== DCAKD, Dephospho-CoA kinase domain containing in Sus scrofa [A0A287AUK1] ==

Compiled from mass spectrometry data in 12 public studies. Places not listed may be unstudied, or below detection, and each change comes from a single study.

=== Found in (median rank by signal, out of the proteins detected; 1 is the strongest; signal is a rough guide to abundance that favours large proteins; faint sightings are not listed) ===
• pancreatic ductal organoids; no. 1500 of 8300 (1 study)
• duodenum; no. 1300 of 3500 (1 study)
• stomach pylorus; no. 1400 of 3000 (1 study)
• left ventricle; no. 1900 of 5000 (1 study)
• heart left ventricle; no. 1600 of 3500 (1 study)
• longissimus dorsi muscle; no. 2300 of 5100 (1 study)
• right ventricle; no. 2300 of 5000 (1 study)
• granulosa cells; no. 2100 of 3700 (2 studies, 1200 to 2900)
• right atrium; no. 2700 of 5200 (1 study)
• left atrium; no. 2900 of 5200 (1 study)
• anterior pituitary cells; no. 3200 of 6400 (1 study)
• liver; no. 3100 of 5600 (1 study)
• pituitary gland; no. 3600 of 6400 (1 study)
• pancreas; no. 3600 of 6000 (1 study)
• lung; no. 3900 of 6100 (1 study)

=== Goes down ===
• 6 months vs 0 months old, small-body Lijiang pigs [longissimus dorsi muscle of small-body Lijiang pigs]: 1.6× (n=3)